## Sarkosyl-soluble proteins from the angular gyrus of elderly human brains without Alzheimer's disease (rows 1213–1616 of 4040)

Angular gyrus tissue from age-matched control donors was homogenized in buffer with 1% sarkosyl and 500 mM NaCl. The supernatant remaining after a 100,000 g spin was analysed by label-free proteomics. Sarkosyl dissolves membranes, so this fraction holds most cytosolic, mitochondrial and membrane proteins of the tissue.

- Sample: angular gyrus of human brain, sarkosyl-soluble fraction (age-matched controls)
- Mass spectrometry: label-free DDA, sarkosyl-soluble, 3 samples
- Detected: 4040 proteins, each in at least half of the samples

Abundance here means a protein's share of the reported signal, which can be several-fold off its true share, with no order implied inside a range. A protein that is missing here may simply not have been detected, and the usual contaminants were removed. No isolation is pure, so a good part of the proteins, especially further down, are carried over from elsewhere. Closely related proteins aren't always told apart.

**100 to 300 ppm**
Phosphatidylserine lipase ABHD16A (ABHD16A); Abl interactor 1 (ABI1); Acetyl-CoA carboxylase 1 (ACACA); Medium-chain specific acyl-CoA dehydrogenase, mitochondrial (ACADM); Peroxisomal acyl-coenzyme A oxidase 1 (ACOX1); Long-chain-fatty-acid--CoA ligase 1 (ACSL1); Actin, alpha skeletal muscle (ACTA1); Actin, cytoplasmic 2 (ACTG1); Actin-related protein 10 (ACTR10); Acylphosphatase-2 (ACYP2); Disintegrin and metalloproteinase domain-containing protein 10 (ADAM10); Double-stranded RNA-specific adenosine deaminase (ADAR); Adenylate cyclase type 2 (ADCY2).
Arf-GAP with GTPase, ANK repeat and PH domain-containing protein 2 (AGAP2); Arf-GAP with GTPase, ANK repeat and PH domain-containing protein 3 (AGAP3); Agrin (AGRN); Adenosylhomocysteinase 3 (AHCYL2); RAC-gamma serine/threonine-protein kinase (AKT3); Aldehyde dehydrogenase 1A1 (ALDH1A1); Annexin A4 (ANXA4); AP-3 complex subunit sigma-1 (AP3S1); Aquaporin-4 (AQP4); ADP-ribosylation factor GTPase-activating protein 1 (ARFGAP1); Rho GTPase-activating protein 35 (ARHGAP35); ADP-ribosylation factor-like protein 6 (ARL6); ADP-ribosylation factor-like protein 6-interacting protein 1 (ARL6IP1).
ADP-ribosylation factor-like protein 8B (ARL8B); Armadillo repeat-containing protein 1 (ARMC1); Armadillo repeat-containing protein 10 (ARMC10); Beta-arrestin-1 (ARRB1); Isoaspartyl peptidase/L-asparaginase (ASRGL1); Outer mitochondrial transmembrane helix translocase (ATAD1); Ubiquitin-like-conjugating enzyme ATG3 (ATG3); Ubiquitin-like modifier-activating enzyme ATG7 (ATG7); ATP synthase F(0) complex subunit C1, mitochondrial (ATP5MC1); ATP synthase F(0) complex subunit f, mitochondrial (ATP5MF); V-type proton ATPase subunit S1 (ATP6AP1); V-type proton ATPase subunit G 2 (ATP6V1G2); Probable phospholipid-transporting ATPase IIA (ATP9A).
Late secretory pathway protein AVL9 homolog (AVL9); 2-oxoisovalerate dehydrogenase subunit beta, mitochondrial (BCKDHB); Dehydrogenase/reductase SDR family member 6 (BDH2); Serine hydrolase BPHL (BPHL); C2 domain-containing protein 2 (C2CD2); Calcium-binding protein 39 (CAB39); Voltage-dependent calcium channel subunit alpha-2/delta-3 (CACNA2D3); Calcium/calmodulin-dependent protein kinase type IV (CAMK4); Calmodulin-regulated spectrin-associated protein 3 (CAMSAP3); Macrophage-capping protein (CAPG); Histone-arginine methyltransferase CARM1 (CARM1); Cysteine--tRNA ligase, cytoplasmic (CARS1); Caskin-1 (CASKIN1).
Caveolae-associated protein 1 (CAVIN1); Cyclin-Y (CCNY); Leukocyte surface antigen CD47 (CD47); Cadherin-13 (CDH13); CDGSH iron-sulfur domain-containing protein 2 (CISD2); Citron Rho-interacting kinase (CIT); H(+)/Cl(-) exchange transporter 6 (CLCN6); CAP-Gly domain-containing linker protein 2 (CLIP2); Putative lipid scramblase CLPTM1 (CLPTM1); N-acylneuraminate cytidylyltransferase (CMAS); Carboxymethylenebutenolidase homolog (CMBL); Calponin-1 (CNN1); Calponin-3 (CNN3).
Ciliary neurotrophic factor receptor subunit alpha (CNTFR); Collagen alpha-1(XII) chain (COL12A1); Coatomer subunit beta' (COPB2); COP9 signalosome complex subunit 5 (COPS5); COP9 signalosome complex subunit 6 (COPS6); 2-methoxy-6-polyprenyl-1,4-benzoquinol methylase, mitochondrial (COQ5); Coronin-1B (CORO1B); Cytochrome c oxidase subunit 5A, mitochondrial (COX5A); Cytochrome c oxidase subunit 6A1, mitochondrial (COX6A1); Cytochrome c oxidase subunit 6C (COX6C); Copine-8 (CPNE8); Carnitine O-palmitoyltransferase 2, mitochondrial (CPT2); Cysteine-rich protein 2 (CRIP2).
Adapter molecule crk (CRK); Cartilage acidic protein 1 (CRTAC1); Lambda-crystallin homolog (CRYL1); Cullin-5 (CUL5); Dynactin subunit 2 (DCTN2); Probable ATP-dependent RNA helicase DDX17 (DDX17); ATP-dependent RNA helicase DHX15 (DHX15); Disco-interacting protein 2 homolog C (DIP2C); GTP-binding protein Di-Ras1 (DIRAS1); Dickkopf-related protein 3 (DKK3); Disks large-associated protein 1 (DLGAP1); Dystrophin (DMD); Dematin (DMTN).
DnaJ homolog subfamily A member 2 (DNAJA2); DnaJ homolog subfamily A member 3, mitochondrial (DNAJA3); DnaJ homolog subfamily A member 4 (DNAJA4); DnaJ homolog subfamily C member 5 (DNAJC5); Dolichol-phosphate mannosyltransferase subunit 1 (DPM1); Cytoplasmic dynein 1 intermediate chain 1 (DYNC1I1); Cytoplasmic dynein 1 intermediate chain 2 (DYNC1I2); Cytoplasmic dynein 1 light intermediate chain 1 (DYNC1LI1); Dynein light chain 1, cytoplasmic (DYNLL1); Proteasome adapter and scaffold protein ECM29 (ECPAS); Elongation factor 1-delta (EEF1D); EF-hand domain-containing protein D2 (EFHD2); 116 kDa U5 small nuclear ribonucleoprotein component (EFTUD2).
Translation initiation factor eIF2B subunit delta (EIF2B4); Eukaryotic translation initiation factor 2 subunit 3 (EIF2S3); Eukaryotic translation initiation factor 3 subunit B (EIF3B); Eukaryotic translation initiation factor 3 subunit D (EIF3D); Eukaryotic translation initiation factor 3 subunit E (EIF3E); Eukaryotic translation initiation factor 3 subunit L (EIF3L); Eukaryotic initiation factor 4A-I (EIF4A1); Eukaryotic translation initiation factor 4 gamma 2 (EIF4G2); Endoplasmic reticulum aminopeptidase 1 (ERAP1); ERO1-like protein alpha (ERO1A); Eukaryotic peptide chain release factor subunit 1 (ETF1); Exocyst complex component 3 (EXOC3); Exocyst complex component 4 (EXOC4).
Exocyst complex component 7 (EXOC7); Ezrin (EZR); Coagulation factor XIII A chain (F13A1); Fatty acid-binding protein 5 (FABP5); FAS-associated factor 2 (FAF2); F-box/LRR-repeat protein 16 (FBXL16); F-box only protein 41 (FBXO41); Farnesyl pyrophosphate synthase (FDPS); NADPH:adrenodoxin oxidoreductase, mitochondrial (FDXR); Fermitin family homolog 2 (FERMT2); Acidic fibroblast growth factor intracellular-binding protein (FIBP); Mitochondrial fission 1 protein (FIS1); Peptidyl-prolyl cis-trans isomerase FKBP3 (FKBP3).
Protein flightless-1 homolog (FLII); Filamin-B (FLNB); Fibromodulin (FMOD); Fructosamine-3-kinase (FN3K); Fibronectin type III and SPRY domain-containing protein 1 (FSD1); Tyrosine-protein kinase Fyn (FYN); Gamma-aminobutyric acid receptor-associated protein-like 1 (GABARAPL1); Gamma-aminobutyric acid type B receptor subunit 2 (GABBR2); Gamma-aminobutyric acid receptor subunit alpha-1 (GABRA1); Glutamate decarboxylase 1 (GAD1); Glutamine amidotransferase-like class 1 domain-containing protein 1 (GATD1); Glycine amidinotransferase, mitochondrial (GATM); Lysophospholipase D GDPD1 (GDPD1).
Gamma-glutamyl hydrolase (GGH); Glutathione hydrolase 7 (GGT7); Guanine nucleotide-binding protein G(i) subunit alpha-3 (GNAI3); Glucosamine-6-phosphate deaminase 1 (GNPDA1); Growth factor receptor-bound protein 2 (GRB2); Glutamate receptor ionotropic, NMDA 1 (GRIN1); Metabotropic glutamate receptor 2 (GRM2); Metabotropic glutamate receptor 3 (GRM3); Maleylacetoacetate isomerase (GSTZ1); Glycogenin-1 (GYG1); Histone H1.10 (H1-10); Histone H1.3 (H1-3); Histidine--tRNA ligase, cytoplasmic (HARS1).
Hemoglobin subunit delta (HBD); Haloacid dehalogenase-like hydrolase domain-containing protein 2 (HDHD2); Probable E3 ubiquitin-protein ligase HECTD4 (HECTD4); Hepatocyte growth factor-regulated tyrosine kinase substrate (HGS); Protein-cysteine N-palmitoyltransferase HHAT-like protein (HHATL); Adenosine 5'-monophosphoramidase HINT3 (HINT3); Heme oxygenase 2 (HMOX2); Heterogeneous nuclear ribonucleoprotein H (HNRNPH1); Heterogeneous nuclear ribonucleoprotein H3 (HNRNPH3); Heterogeneous nuclear ribonucleoprotein R (HNRNPR); Hippocalcin-like protein 4 (HPCAL4); Hemopexin (HPX); (3R)-3-hydroxyacyl-CoA dehydrogenase (HSD17B8).
Putative heat shock protein HSP 90-beta 4 (HSP90AB4P); Serine protease HTRA1 (HTRA1); Hyccin 2 (HYCC2); Isoamyl acetate-hydrolyzing esterase 1 homolog (IAH1); Isocitrate dehydrogenase [NADP] cytoplasmic (IDH1); Inositol monophosphatase 1 (IMPA1); Inosine-5'-monophosphate dehydrogenase 2 (IMPDH2); Inverted formin-2 (INF2); Ras GTPase-activating-like protein IQGAP1 (IQGAP1); T-cell immunomodulatory protein (ITFG1); Integrin beta-1 (ITGB1); Isovaleryl-CoA dehydrogenase, mitochondrial (IVD); Lysine--tRNA ligase (KARS1).
Calcium-activated potassium channel subunit alpha-1 (KCNMA1); BTB/POZ domain-containing protein KCTD16 (KCTD16); UPF0606 protein KIAA1549L (KIAA1549L); Kinesin-1 heavy chain (KIF5B); Importin subunit alpha-7 (KPNA6); Kynurenine--oxoglutarate transaminase 1 (KYAT1); L-2-hydroxyglutarate dehydrogenase, mitochondrial (L2HGDH); Ragulator complex protein LAMTOR1 (LAMTOR1); Cytosol aminopeptidase (LAP3); Leucine-rich repeat LGI family member 4 (LGI4); Leucine-rich repeat-containing protein 57 (LRRC57); Leucine-rich repeat-containing protein 59 (LRRC59); Ly-6/neurotoxin-like protein 1 (LYNX1).
Membrane-associated guanylate kinase, WW and PDZ domain-containing protein 2 (MAGI2); Dual specificity mitogen-activated protein kinase kinase 2 (MAP2K2); Mitogen-activated protein kinase 10 (MAPK10); Myristoylated alanine-rich C-kinase substrate (MARCKS); S-adenosylmethionine synthase isoform type-2 (MAT2A); Cell surface glycoprotein MUC18 (MCAM); Methylcrotonoyl-CoA carboxylase subunit alpha, mitochondrial (MCCC1); Malignant T-cell-amplified sequence 1 (MCTS1); Calcium uniporter protein, mitochondrial (MCU); Methyl-CpG-binding protein 2 (MECP2); Lactadherin (MFGE8); [F-actin]-monooxygenase MICAL3 (MICAL3); Malectin (MLEC).
MMS19 nucleotide excision repair protein homolog (MMS19); Methylmalonyl-CoA mutase, mitochondrial (MMUT); Mannosyl-oligosaccharide glucosidase (MOGS); MAGUK p55 subfamily member 2 (MPP2); Mitochondrial inner membrane protein Mpv17 (MPV17); Ras-related protein M-Ras (MRAS); Moesin (MSN); NADH-ubiquinone oxidoreductase chain 2 (MT-ND2); Myeloid-associated differentiation marker (MYADM); Myelin expression factor 2 (MYEF2); Unconventional myosin-VI (MYO6); NEDD8-activating enzyme E1 regulatory subunit (NAE1); N-acetyl-D-glucosamine kinase (NAGK).
Nicotinamide phosphoribosyltransferase (NAMPT); N-acetylneuraminate-9-phosphate synthase (NANS); N-acyl-phosphatidylethanolamine-hydrolyzing phospholipase D (NAPEPLD); Gamma-soluble NSF attachment protein (NAPG); Nuclear receptor coactivator 7 (NCOA7); NADH dehydrogenase [ubiquinone] 1 alpha subcomplex subunit 1 (NDUFA1); NADH dehydrogenase [ubiquinone] 1 alpha subcomplex subunit 8 (NDUFA8); NADH dehydrogenase [ubiquinone] iron-sulfur protein 8, mitochondrial (NDUFS8); Neogenin (NEO1); Cysteine desulfurase (NFS1); Ephexin-1 (NGEF); NIF3-like protein 1 (NIF3L1); Nischarin (NISCH).
Deaminated glutathione amidase (NIT1); Non-POU domain-containing octamer-binding protein (NONO); NudC domain-containing protein 3 (NUDCD3); Cleavage and polyadenylation specificity factor subunit 5 (NUDT21); Mimecan (OGN); Opalin (OPALIN); Polyadenylate-binding protein 1 (PABPC1); Phosphofurin acidic cluster sorting protein 2 (PACS2); Platelet-activating factor acetylhydrolase IB subunit alpha2 (PAFAH1B2); Platelet-activating factor acetylhydrolase IB subunit alpha1 (PAFAH1B3); Peptidyl-glycine alpha-amidating monooxygenase (PAM); Pre-B-cell leukemia transcription factor-interacting protein 1 (PBXIP1); Protein disulfide-isomerase A4 (PDIA4).
3-phosphoinositide-dependent protein kinase 1 (PDPK1); Astrocytic phosphoprotein PEA-15 (PEA15); Xaa-Pro dipeptidase (PEPD); PEX5-related protein (PEX5L); 6-phosphofructo-2-kinase/fructose-2,6-bisphosphatase 2 (PFKFB2); Membrane-associated progesterone receptor component 2 (PGRMC2); Phagosome assembly factor 1 (PHAF1); Phosphatidylinositol-binding clathrin assembly protein (PICALM); Phosphatidylinositol transfer protein alpha isoform (PITPNA); 1-phosphatidylinositol 4,5-bisphosphate phosphodiesterase delta-3 (PLCD3); Inactive phospholipase C-like protein 1 (PLCL1); Plastin-3 (PLS3); Mitochondrial-processing peptidase subunit alpha (PMPCA).
Purine nucleoside phosphorylase (PNP); Protein O-linked-mannose beta-1,4-N-acetylglucosaminyltransferase 2 (POMGNT2); Inorganic pyrophosphatase (PPA1); Protein phosphatase 1F (PPM1F); Protein phosphatase 1H (PPM1H); Serine/threonine-protein phosphatase 2A 56 kDa regulatory subunit beta isoform (PPP2R5B); Serine/threonine-protein phosphatase 2A 56 kDa regulatory subunit gamma isoform (PPP2R5C); Serine/threonine-protein phosphatase 5 (PPP5C); Serine/threonine-protein phosphatase 6 catalytic subunit (PPP6C); PRA1 family protein 2 (PRAF2); 5'-AMP-activated protein kinase catalytic subunit alpha-1 (PRKAA1); Glucosidase 2 subunit beta (PRKCSH); Proline dehydrogenase 1, mitochondrial (PRODH).
Pre-mRNA-processing factor 19 (PRPF19); Pre-mRNA-processing-splicing factor 8 (PRPF8); PC4 and SFRS1-interacting protein (PSIP1); Proteasome subunit beta type-2 (PSMB2); 26S proteasome regulatory subunit 4 (PSMC1); 26S proteasome regulatory subunit 8 (PSMC5); 26S proteasome regulatory subunit 10B (PSMC6); 26S proteasome non-ATPase regulatory subunit 4 (PSMD4); 26S proteasome non-ATPase regulatory subunit 6 (PSMD6); Paraspeckle component 1 (PSPC1); Prostaglandin reductase 2 (PTGR2); Pleiotrophin (PTN); Transcriptional regulator protein Pur-beta (PURB).
Rab11 family-interacting protein 5 (RAB11FIP5); Ras-related protein Rab-21 (RAB21); Ras-related protein Rab-4A (RAB4A); Ras-related protein Rab-4B (RAB4B); Ras-related protein Rab-5A (RAB5A); Ras-related protein Rab-5C (RAB5C); Ras-related protein Rab-6B (RAB6B); Rab GTPase-activating protein 1 (RABGAP1); Rab-like protein 6 (RABL6); Ral GTPase-activating protein subunit alpha-1 (RALGAPA1); Ras-related protein Rap-2a (RAP2A); Ras GTPase-activating protein 2 (RASA2); Retinol dehydrogenase 13 (RDH13).
Radixin (RDX); Raftlin (RFTN1); Rho-related GTP-binding protein RhoG (RHOG); Required for meiotic nuclear division protein 1 homolog (RMND1); RNA-binding protein RO60 (RO60); Large ribosomal subunit protein uL11 (RPL12); Large ribosomal subunit protein uL22 (RPL17); Large ribosomal subunit protein eL20 (RPL18A); Large ribosomal subunit protein uL24 (RPL26); Large ribosomal subunit protein eL32 (RPL32); Large ribosomal subunit protein eL33 (RPL35A); Large ribosomal subunit protein eL39 (RPL39); Small ribosomal subunit protein uS11 (RPS14).
Small ribosomal subunit protein eS21 (RPS21); Small ribosomal subunit protein eS24 (RPS24); Small ribosomal subunit protein eS26 (RPS26); Small ribosomal subunit protein uS7 (RPS5); NAD(P)H oxidoreductase RTN4IP1, mitochondrial (RTN4IP1); RUS family member 1 (RUSF1); Protein S100-A13 (S100A13); Protein S100-B (S100B); Sec1 family domain-containing protein 1 (SCFD1); Sodium channel regulatory subunit beta-2 (SCN2B); Succinate dehydrogenase [ubiquinone] cytochrome b small subunit, mitochondrial (SDHD); Protein SEC13 homolog (SEC13); Protein transport protein Sec24C (SEC24C).
Semaphorin-4D (SEMA4D); Glia-derived nexin (SERPINE2); Superkiller complex protein 3 (SKIC3); Mitochondrial dicarboxylate carrier (SLC25A10); Mitochondrial glutamate carrier 2 (SLC25A18); Mitochondrial carnitine/acylcarnitine carrier protein (SLC25A20); Mitochondrial adenyl nucleotide antiporter SLC25A24 (SLC25A24); Mitochondrial adenyl nucleotide antiporter SLC25A25 (SLC25A25); Solute carrier family 2, facilitated glucose transporter member 1 (SLC2A1); Solute carrier family 2, facilitated glucose transporter member 3 (SLC2A3); Vesicular inhibitory amino acid transporter (SLC32A1); Sodium-driven chloride bicarbonate exchanger (SLC4A10); Solute carrier family 7 member 14 (SLC7A14).
Spermine synthase (SMS); NHP2-like protein 1 (SNU13); Sorting nexin-2 (SNX2); Sorting nexin-6 (SNX6); Superoxide dismutase [Cu-Zn] (SOD1); Sorbitol dehydrogenase (SORD); SPARC-like protein 1 (SPARCL1); Sorcin (SRI); Serine/arginine-rich splicing factor 1 (SRSF1); Lupus La protein (SSB); Hsc70-interacting protein (ST13); STE20/SPS1-related proline-alanine-rich protein kinase (STK39); Stathmin (STMN1).
Stomatin (STOM); Syntaxin-binding protein 5-like (STXBP5L); Protein SGT1 homolog (SUGT1); Surfeit locus protein 4 (SURF4); Sushi domain-containing protein 2 (SUSD2); Heterogeneous nuclear ribonucleoprotein Q (SYNCRIP); Synaptogyrin-3 (SYNGR3); Protein TANC2 (TANC2); Threonine--tRNA ligase 1, cytoplasmic (TARS1); TBC1 domain family member 9B (TBC1D9B); Very-long-chain enoyl-CoA reductase (TECR); Protein-glutamine gamma-glutamyltransferase 2 (TGM2); Mitochondrial import inner membrane translocase subunit TIM50 (TIMM50).
Transmembrane emp24 domain-containing protein 7 (TMED7); Transmembrane protein 205 (TMEM205); Transmembrane protein 245 (TMEM245); Thioredoxin-related transmembrane protein 4 (TMX4); Transportin-1 (TNPO1); Tumor protein D54 (TPD52L2); Tropomyosin alpha-4 chain (TPM4); Trafficking protein particle complex subunit 4 (TRAPPC4); Transcription intermediary factor 1-beta (TRIM28); Tripartite motif-containing protein 3 (TRIM3); Triple functional domain protein (TRIO); Tubulin--tyrosine ligase-like protein 12 (TTLL12); Protein tweety homolog 1 (TTYH1).
Tubulin alpha chain-like 3 (TUBAL3); Tubulin beta-2B chain (TUBB2B); Tumor suppressor candidate 2 (TUSC2); Thioredoxin domain-containing protein 17 (TXNDC17); Thioredoxin reductase 2, mitochondrial (TXNRD2); Splicing factor U2AF 65 kDa subunit (U2AF2); Ubiquitin-protein ligase E3C (UBE3C); Ubiquitin conjugation factor E4 A (UBE4A); E3 UFM1-protein ligase 1 (UFL1); Protein unc-13 homolog B (UNC13B); Ubiquinol-cytochrome c reductase complex assembly factor 1 (UQCC1); Cytochrome b-c1 complex subunit 9 (UQCR10); Cytochrome b-c1 complex subunit 7 (UQCRB).
General vesicular transport factor p115 (USO1); Vesicle-associated membrane protein-associated protein B/C (VAPB); Vacuolar protein sorting-associated protein 11 homolog (VPS11); Vacuolar protein sorting-associated protein 16 homolog (VPS16); Vacuolar protein sorting-associated protein 18 homolog (VPS18); Vacuolar protein sorting-associated protein 33A (VPS33A); Vacuolar protein sorting-associated protein 33B (VPS33B); Vacuolar protein sorting-associated protein 4A (VPS4A); Syndetin (VPS50); von Willebrand factor (VWF); WD repeat and FYVE domain-containing protein 1 (WDFY1); WD repeat-containing protein 13 (WDR13); WD repeat-containing protein 48 (WDR48).
Xaa-Pro aminopeptidase 1 (XPNPEP1).